LAMTOR5 Ragulator complex protein LAMTOR5, Homo sapiens (entries 1 to 229 of 688)

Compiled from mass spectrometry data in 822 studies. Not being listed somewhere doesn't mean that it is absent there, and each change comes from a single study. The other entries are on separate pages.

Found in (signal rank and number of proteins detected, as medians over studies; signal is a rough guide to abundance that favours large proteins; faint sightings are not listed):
  glioblastoma primary cells: #73 of 3200 (1 study)
  cultured adipocytes: #240 of 6000 (1 study)
  QH cells: #290 of 3500 (1 study)
  leukemic stem/progenitor cells: #520 of 7800 (1 study)
  mobilized peripheral blood CD34+ cells: #560 of 8300 (1 study)
  2-cell embryo: #600 of 6100 (1 study)
  germinal vesicle oocytes: #610 of 6000 (1 study)
  BEAS-2B cells: #400 of 2500 (1 study)
  Flp-In 293 cells: #710 of 7700 (1 study)
  circulating osteoprogenitor cells: #450 of 2900 (1 study)
  SK-N-BE(2)-C cells: #590 of 4700 (1 study)
  amniotic fluid cells: #460 of 2700 (1 study)
  iPSC-derived cardiomyocyte differentiation culture: #590 of 4400 (1 study)
  bile duct: #620 of 4600 (1 study)
  BeWo b30 cells: #610 of 4000 (1 study)
  blastocyst: #740 of 5800 (1 study)
  endometrium: #610 of 4000 (1 study)
  intestine: #470 of 2200 (1 study)
  pelvis: #780 of 5400 (1 study)
  pelvis bone marrow: #800 of 5500 (1 study)
  vertebra: #890 of 5700 (1 study)
  skin organoid epidermis: #990 of 7100 (1 study)
  cardiac endothelial cells: #1100 of 8400 (1 study)
  iPSC-derived midbrain dopaminergic neurons: #1000 of 6800 (2 studies)
  MDA-MB-415 cells: #800 of 4000 (1 study)
  NT2 cells: #990 of 6100 (2 studies, 480 to 1500)
  MOLM-13 cells: #970 of 5800 (3 studies, 370 to 2200)
  vertebra bone marrow: #940 of 5400 (1 study)
  liver endothelial cells: #1200 of 8400 (1 study)
  HEK293T cells (Homo sapiens with Severe acute respiratory syndrome coronavirus 2): #930 of 5200 (1 study)
  mature monocyte-derived dendritic cells: #790 of 3800 (1 study)
  kidney endothelial cells: #1200 of 8500 (1 study)
  HCC1937 cells: #840 of 4100 (1 study)
  monocyte-derived mature dendritic cells: #820 of 3900 (1 study)
  lung endothelial cells: #1200 of 8500 (1 study)
  aortic endothelial cells: #1200 of 8600 (1 study)
  IMR-90 cells: #1200 of 7500 (1 study)
  AMO-1 cells: #970 of 5300 (1 study)
  blood outgrowth endothelial cells: #1200 of 8300 (1 study)
  monocytes: #790 of 3400 (2 studies, 720 to 850)
  monocyte-derived macrophages: #960 of 5000 (8 studies, middle half 700 to 1200)
  MV4-11 cells: #1100 of 6000 (5 studies, 940 to 2100)
  lentoid bodies: #1300 of 8700 (1 study)
  OE33 cells: #840 of 3700 (1 study)
  H1944 cells: #720 of 2700 (1 study)
  HGEK-16 gingival keratinocytes (Homo sapiens with Aggregatibacter actinomycetemcomitans): #810 of 3300 (1 study)
  monocyte-derived mature dendritic cells (Homo sapiens with Human alphaherpesvirus 1): #880 of 3900 (1 study)
  brain endothelial cells: #1300 of 8500 (1 study)
  HGEK-16 gingival keratinocytes (Homo sapiens with Aggregatibacter aphrophilus with Aggregatibacter actinomycetemcomitans): #830 of 3300 (1 study)
  Huh7 cells (Homo sapiens with Dengue virus): #620 of 1800 (1 study)
  synovial fibroblasts: #920 of 4100 (2 studies, 520 to 1300)
  colon cancer cells: #1100 of 6100 (1 study)
  iPSC-derived macrophages: #890 of 3700 (3 studies, 410 to 1800)
  AML cells: #1100 of 5400 (2 studies, 520 to 1600)
  NB4 cells: #1000 of 4900 (2 studies, 390 to 1700)
  adrenal gland: #890 of 3600 (1 study)
  melanoma tumor: #790 of 2700 (1 study)
  pancreatic cancer cell lines: #900 of 3500 (1 study)
  mature monocyte-derived dendritic cells (Homo sapiens with human herpesvirus 2): #940 of 3800 (1 study)
  CuFi-5 cells: #920 of 3700 (1 study)
  A549-ACE2 cells (Homo sapiens with Severe acute respiratory syndrome-related coronavirus): #1200 of 5700 (1 study)
  monocyte-derived mature dendritic cells (Homo sapiens with Human alphaherpesvirus 2): #950 of 3900 (1 study)
  skin-derived mast cells: #1000 of 4100 (1 study)
  parietal cortex: #950 of 3700 (1 study)
  iPSC-derived astrocytes: #1300 of 6900 (3 studies, 1200 to 3800)
  HGEK-16 gingival keratinocytes: #870 of 3100 (1 study)
  alveolar type 2 epithelial cells: #800 of 2600 (1 study)
  bone marrow mesenchymal progenitor cells: #930 of 3500 (1 study)
  HGEK-16 gingival keratinocytes (Homo sapiens with Aggregatibacter aphrophilus): #920 of 3300 (1 study)
  endothelial colony forming cells: #1500 of 8300 (1 study)
  melanoma cells: #1400 of 7400 (1 study)
  myotubes: #820 of 2500 (1 study)
  coronary artery endothelial cells: #960 of 3400 (2 studies, 900 to 1000)
  hepatocyte-like cells: #940 of 3300 (1 study)
  induced hepatocytes: #1300 of 5900 (1 study)
  neutrophils: #910 of 3000 (4 studies, 220 to 2000)
  double-positive cells: #1300 of 5800 (1 study)
  adipose-derived stem cells: #940 of 3100 (1 study)
  peripheral blood leukocytes: #1100 of 4100 (1 study)
  T24 cells: #1300 of 6100 (2 studies, 360 to 2300)
  outer annulus fibrosus: #660 of 1500 (1 study)
  KGN cells: #1100 of 4100 (3 studies, 880 to 1600)
  mammary xenograft tumor (Homo sapiens with Mus musculus): #1500 of 8100 (1 study)
  HEK293 Flp-In cells: #1600 of 8400 (1 study)
  iPSC-derived cardiomyocytes: #1400 of 6500 (3 studies, 730 to 3800)
  cultured breast cell line: #1500 of 6900 (1 study)
  bronchial epithelial cells: #1300 of 5500 (1 study)
  H4 cells: #1300 of 5100 (1 study)
  bronchial epithelial cells (Homo sapiens with Severe acute respiratory syndrome-related coronavirus): #1300 of 5400 (1 study)
  EBC-1 cells: #1300 of 5000 (2 studies, 920 to 1600)
  BT40 cells: #1200 of 4600 (1 study)
  A549-ACE2 cells: #1300 of 5400 (2 studies, 1100 to 1600)
  H1975 cells: #990 of 3000 (1 study)
  A549-ACE2 cells (Homo sapiens with Severe acute respiratory syndrome coronavirus 2): #1300 of 5400 (2 studies, 1000 to 1600)
  OVCAR-3 cells: #1500 of 7300 (3 studies, 390 to 2200)
  SK-BR-3 cells: #1400 of 5600 (3 studies, 1100 to 3600)
  LM3 cells: #1300 of 5300 (1 study)
  dermal fibroblasts: #1200 of 4500 (6 studies, 520 to 2200)
  neurons: #1400 of 5800 (1 study)
  mature monocyte-derived dendritic cells (Homo sapiens with human herpesvirus 1): #1100 of 3800 (1 study)
  SCC-25 cells: #1000 of 3300 (1 study)
  acute myeloid leukemia cells: #1200 of 4300 (1 study)
  blood neutrophils: #1200 of 4000 (7 studies, 470 to 2900)
  Mono-Mac-6 cells: #1400 of 6000 (1 study)
  IMR-32 cells: #1000 of 3200 (1 study)
  organotypic epidermis: #1500 of 6700 (1 study)
  substantia nigra: #1100 of 3200 (2 studies, 760 to 1300)
  diffuse intrinsic pontine glioma cells: #1100 of 3300 (1 study)
  SU-DIPGXIII cells: #970 of 2600 (1 study)
  meibomian gland carcinoma cells: #1200 of 3800 (1 study)
  OV231 cells: #1600 of 7200 (1 study)
  OMM2.5 cells: #1100 of 3400 (1 study)
  colorectal tumor: #1600 of 6600 (2 studies, 1300 to 1800)
  trophoblast stem cells: #1300 of 4400 (1 study)
  leukocytes: #570 of 880 (1 study)
  bronchial epithelial cells (Homo sapiens with Severe acute respiratory syndrome coronavirus 2): #1400 of 5400 (1 study)
  high-grade glioma: #1300 of 4600 (1 study)
  ACH-3P cells: #1000 of 2600 (1 study)
  naive pluripotent stem cells: #1300 of 4300 (1 study)
  monocyte-derived dendritic cells: #900 of 2100 (1 study)
  jejunal enteroids: #1600 of 6700 (1 study)
  SH-SY5Y cells: #1700 of 7100 (10 studies, middle half 1400 to 3000)
  OCI-AML5 cells: #1500 of 5900 (1 study)
  right atrial appendage: #1200 of 3900 (1 study)
  SGBS preadipocytes: #1000 of 2600 (1 study)
  paraganglioma: #1200 of 3500 (1 study)
  adrenal medulla: #990 of 2400 (1 study)
  epidermal keratinocytes: #700 of 1200 (1 study)
  iPSC-derived myoblasts: #1500 of 5700 (1 study)
  skeletal muscle myotubes: #1200 of 3400 (2 studies, 820 to 1600)
  T47D cells: #1200 of 3600 (5 studies, 580 to 3200)
  SK-N-SH cells: #1200 of 3300 (1 study)
  Jurkat cells: #1600 of 6200 (13 studies, middle half 1400 to 2300)
  tonsil: #1500 of 5000 (1 study)
  motor cortex: #1100 of 3000 (1 study)
  lung: #1300 of 4100 (4 studies, 680 to 2100)
  LUHMES cells: #1400 of 4700 (2 studies, 920 to 2000)
  HepaRG cells: #990 of 2200 (2 studies, 840 to 1100)
  THP-1 macrophages: #1400 of 4800 (7 studies, 500 to 3700)
  HUVEC-CS cells: #1600 of 5900 (1 study)
  RPE1 cells: #1300 of 3800 (2 studies)
  HPNE cells: #1500 of 4900 (1 study)
  kidney organoids: #1300 of 3800 (2 studies, 660 to 2000)
  PLB-985 cells: #1600 of 5900 (1 study)
  brown adipocytes: #1200 of 3100 (1 study)
  aortic valve: #1300 of 3800 (1 study)
  bronchoalveolar lavage fluid: #960 of 2000 (1 study)
  HEK293T cells: #1500 of 4900 (33 studies, middle half 1100 to 1800)
  MCF10A cells: #1600 of 5600 (7 studies, 1300 to 3700)
  iPSC-derived neurons: #1600 of 5600 (2 studies, 1100 to 2200)
  HT-29 cells: #2000 of 8300 (4 studies, 1300 to 4100)
  ML-2 cells: #1700 of 5800 (1 study)
  HEK293 cells: #1800 of 6400 (33 studies, middle half 1200 to 2800)
  bone marrow reticulocytes: #930 of 1700 (1 study)
  skin: #1300 of 3600 (4 studies, 960 to 1800)
  SET-2 cells: #1700 of 5900 (1 study)
  MM.1S cells: #1700 of 5600 (6 studies, 1100 to 3500)
  skull: #1500 of 4200 (2 studies, 1300 to 1600)
  visceral adipose tissue: #1100 of 2500 (1 study)
  OCI-AML2 cells: #1600 of 5200 (2 studies, 1400 to 1900)
  cardiac microtissues: #1200 of 2800 (1 study)
  HFF-1 cells (Homo sapiens with Human betaherpesvirus 5): #1600 of 5100 (1 study)
  NCI-H929 cells: #2100 of 8500 (1 study)
  myospheres: #1100 of 2500 (1 study)
  hTERT RPE-1 cells: #1900 of 7100 (3 studies, 1700 to 2900)
  femoral artery: #1400 of 3600 (1 study)
  dental pulp stem cells: #1500 of 4400 (1 study)
  menstrual blood-derived mesenchymal stem cells: #820 of 1300 (1 study)
  frontal lobe: #1300 of 3000 (1 study)
  bone marrow mesenchymal stromal cells: #1600 of 4800 (2 studies, 1500 to 1700)
  myoblasts: #1300 of 3400 (1 study)
  HCA2 fibroblasts: #1000 of 2000 (1 study)
  adipocytes: #1400 of 3700 (2 studies, 1400 to 1500)
  prostate: #1200 of 2500 (3 studies, 880 to 4000)
  articular chondrocytes: #2000 of 7200 (1 study)
  granulosa cells: #1400 of 3400 (3 studies, 1100 to 1500)
  JJN-3 cells: #2200 of 8400 (1 study)
  CD34+ hematopoietic stem/progenitor cells: #2000 of 7000 (1 study)
  keratinocytes: #1500 of 4100 (4 studies, 890 to 1900)
  MM6 cells: #1800 of 5900 (1 study)
  BJ fibroblasts: #1200 of 2500 (1 study)
  coronary artery smooth muscle cells: #1400 of 3600 (2 studies, 1100 to 1700)
  peripheral blood AML blasts: #1800 of 5500 (1 study)
  HEL cells: #1800 of 5500 (1 study)
  Kasumi-1 cells: #1800 of 5900 (1 study)
  451Lu cells: #1500 of 4000 (1 study)
  THP-1 cells (Homo sapiens with Mycobacterium marinum): #1300 of 3100 (1 study)
  A1847 cells: #1600 of 4400 (1 study)
  SIG-M5 cells: #1800 of 5800 (1 study)
  N/TERT keratinocytes: #1600 of 4700 (1 study)
  THP-1 cells (Homo sapiens with Semliki Forest virus): #1700 of 4900 (1 study)
  HMC3 cells: #2200 of 8100 (2 studies, 1500 to 2800)
  epidermis of skin equivalent: #1500 of 3700 (1 study)
  low-grade serous ovarian carcinoma cell lines: #1800 of 5500 (1 study)
  myoblasts (Homo sapiens with Zika virus): #1400 of 3300 (1 study)
  induced neurons: #1900 of 6100 (3 studies, 1400 to 4600)
  HFF-1 cells: #1700 of 4700 (4 studies, 1300 to 2100)
  RD cells: #2100 of 7700 (2 studies, 840 to 3400)
  U-87 MG cells: #2100 of 7400 (3 studies, 780 to 2800)
  Huh7 xenograft tumor (Homo sapiens with Mus musculus): #1600 of 4400 (1 study)
  iris: #1300 of 2800 (1 study)
  RKO cells: #1900 of 5900 (3 studies, 1500 to 2500)
  induced pluripotent stem cells: #2200 of 7800 (8 studies, middle half 1800 to 3100)
  head and neck squamous cell carcinoma tumor: #2400 of 9200 (1 study)
  skeletal muscle: #1300 of 2700 (5 studies, 860 to 2400)
  neural progenitor cells: #2000 of 6500 (2 studies, 1500 to 2500)
  skeletal muscle fibers: #1300 of 2600 (2 studies)
  U2OS cells: #2000 of 6600 (11 studies, middle half 1600 to 2300)
  HFF-1 cells (Homo sapiens with Monkeypox virus): #1400 of 3000 (1 study)
  MCF-7 cells: #1600 of 4200 (21 studies, middle half 960 to 2200)
  Panc-1 cells: #2200 of 7200 (4 studies, 1600 to 3900)
  platelets: #1300 of 2600 (4 studies, 740 to 1800)
  skin mast cells: #1400 of 2900 (1 study)
  umbilical vein endothelial cells: #1600 of 4100 (6 studies, 820 to 2600)
  chronic lymphocytic leukemia cells: #1600 of 4000 (2 studies, 1100 to 2200)
  PL-21 cells: #1900 of 5700 (1 study)
  kidney: #1400 of 3000 (5 studies, 1000 to 2100)
  muscle-tendon tissue: #1400 of 3000 (1 study)
  22Rv1 cells: #1900 of 5600 (6 studies, 630 to 4900)
  HUVEC: #2200 of 7500 (4 studies, 1300 to 3100)
  myocardium: #2000 of 6000 (1 study)
  HBEC3-KT cells: #1800 of 4600 (1 study)
  UT-7 cells: #2000 of 5900 (1 study)
  SD-1 cells: #2000 of 5700 (1 study)
  LNCaP cells: #1800 of 4900 (6 studies, 1100 to 4800)
  KG-1a cells: #2000 of 6000 (1 study)
  activated CD4+ T cells: #1500 of 3400 (1 study)
  OMM2.3 cells: #1500 of 3300 (1 study)
  U251 cells: #1900 of 5400 (3 studies, 1400 to 2500)